Title: Serine hydroxymethyltransferase (SHMT2), Canis lupus [E2R4L7]

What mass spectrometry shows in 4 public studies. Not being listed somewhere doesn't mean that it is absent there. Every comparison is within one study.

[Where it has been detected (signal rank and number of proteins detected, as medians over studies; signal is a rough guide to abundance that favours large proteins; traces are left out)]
SI-6 cells (Canis lupus familiaris with Influenza A virus); #270 of 1300 (1 study)
endothelial colony-forming cells; #680 of 7200 (1 study)
MDCK cells (Canis lupus familiaris with Influenza A virus); #320 of 1300 (1 study)
mammary tumor; #570 of 2000 (1 study)

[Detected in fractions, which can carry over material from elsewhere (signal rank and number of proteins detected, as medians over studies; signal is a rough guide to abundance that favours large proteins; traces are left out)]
dog uterine stromal cells, extracellular vesicles; #350 of 2200 (1 study)